# Rhodobacter capsulatus potD3 – polyamine ABC transporter periplasmic polyamine-binding protein PotD

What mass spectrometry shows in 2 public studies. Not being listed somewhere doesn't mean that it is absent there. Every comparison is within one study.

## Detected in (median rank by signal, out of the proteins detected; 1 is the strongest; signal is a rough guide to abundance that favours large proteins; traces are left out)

cultured cells; rank 360 of 1300 (2 studies, 330 to 390)

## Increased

nifA1 nifA2 double deletion vs wild type, no molybdate, in Rhodobacter capsulatus cells grown phototrophically in RCV minimal medium with serine: 2.4-fold (n=3)
nifA1 nifA2 double deletion vs wild type, with 10 µM molybdate, in Rhodobacter capsulatus cells grown phototrophically in RCV minimal medium with serine: 2.4-fold (n=3)
mopA mopB double deletion vs wild type, with 10 µM molybdate, in Rhodobacter capsulatus cells grown phototrophically in RCV minimal medium with serine: 4.7-fold (n=3)